== Toxoplasma gondii TGGT1_288630 (Putative nucleosome assembly protein (NAP)) ==

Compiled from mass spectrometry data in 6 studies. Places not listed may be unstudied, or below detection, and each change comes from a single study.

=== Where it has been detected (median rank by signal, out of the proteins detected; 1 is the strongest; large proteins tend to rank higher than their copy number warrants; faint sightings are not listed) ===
tachyzoites  #340 of 4400 (3 studies, 290 to 340)
cultured cells  #440 of 2600 (1 study)

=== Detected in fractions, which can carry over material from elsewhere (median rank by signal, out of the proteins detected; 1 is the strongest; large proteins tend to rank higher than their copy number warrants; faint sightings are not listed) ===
tachyzoites, vesicle-depleted supernatant  #140 of 510 (1 study)
tachyzoites, secreted proteins  #160 of 610 (1 study)

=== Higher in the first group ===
cultured human cells; Toxoplasma gondii infection vs uninfected: quantified only in infected (n=6)